**I79_013121 Thioredoxin reductase 1, cytoplasmic in Cricetulus griseus [G3HQL6]**

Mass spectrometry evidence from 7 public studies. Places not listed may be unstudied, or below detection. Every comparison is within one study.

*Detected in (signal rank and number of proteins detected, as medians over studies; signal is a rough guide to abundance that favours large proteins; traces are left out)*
CHO-K1 cells: rank 390 of 3000 (5 studies, 140 to 530)
CHO-K1GS cells: rank 1300 of 4700 (1 study)

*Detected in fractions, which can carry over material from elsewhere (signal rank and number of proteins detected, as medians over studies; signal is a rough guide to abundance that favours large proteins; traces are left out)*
CHO cells, culture medium: rank 59 of 1400 (1 study)
CHO cells, subcellular fractions pooled: rank 240 of 4600 (1 study)